# PeriA – LD20793p in Drosophila melanogaster

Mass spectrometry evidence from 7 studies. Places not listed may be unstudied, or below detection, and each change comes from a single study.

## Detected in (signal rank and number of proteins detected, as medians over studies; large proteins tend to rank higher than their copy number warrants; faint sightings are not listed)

prepupa; rank 720 of 6900 (1 study)
head; rank 1200 of 5300 (3 studies, 690 to 1900)
larva; rank 1300 of 5100 (2 studies, 1100 to 1400)
female reproductive tract; rank 800 of 1700 (1 study)

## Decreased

salm knockdown vs wild type — indirect flight muscles of adult Drosophila melanogaster — 1.5-fold (n=2)
Lsp2 knockdown vs control — Drosophila melanogaster prepupae — 1.7-fold (n=6)